Cul9 (Cullin-9) in Rattus norvegicus [A0A0G2K652]

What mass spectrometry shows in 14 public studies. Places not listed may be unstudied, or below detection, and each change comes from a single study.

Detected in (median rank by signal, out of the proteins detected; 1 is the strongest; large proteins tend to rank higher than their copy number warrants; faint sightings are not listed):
PC12 cells  #320 of 3900 (1 study)
spermatocytes  #690 of 4300 (1 study)
spermatids  #830 of 4200 (1 study)
testis  #1900 of 5600 (1 study)
Sertoli cells  #2500 of 4400 (1 study)
frontal cortex  #3300 of 6700 (1 study)
hippocampus  #3600 of 8000 (3 studies, 3100 to 4900)
medial prefrontal cortex  #2700 of 4500 (1 study)
neurointermediate lobe of pituitary  #3800 of 7400 (2 studies, 3100 to 4400)
bone marrow mesenchymal stromal cells  #4900 of 7300 (1 study)
heart  #4700 of 6700 (1 study)
INS-1E cells  #6200 of 10000 (1 study)

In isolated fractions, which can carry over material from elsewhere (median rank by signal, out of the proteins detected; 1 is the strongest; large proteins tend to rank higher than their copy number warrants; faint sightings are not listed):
liver, microsomes  #1200 of 5400 (1 study)